## dynlt1.L (Dynein light chain Tctex-type 1 L homeolog), Xenopus laevis

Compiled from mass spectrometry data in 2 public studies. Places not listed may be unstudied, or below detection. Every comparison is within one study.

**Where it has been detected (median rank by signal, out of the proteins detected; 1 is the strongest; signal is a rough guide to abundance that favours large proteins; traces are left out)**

* oocytes [#3400 of 5100 (1 study)]

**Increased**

* dexamethasone (24 h) vs not induced, in Xenopus laevis A6-MCI kidney epithelial cells (inducible Multicilin): 1.6× (n=3)
* dexamethasone (48 h) vs not induced, in Xenopus laevis A6-MCI kidney epithelial cells (inducible Multicilin): 5.6× (n=3)
* dexamethasone (72 h) vs not induced, in Xenopus laevis A6-MCI kidney epithelial cells (inducible Multicilin): 5.7× (n=3)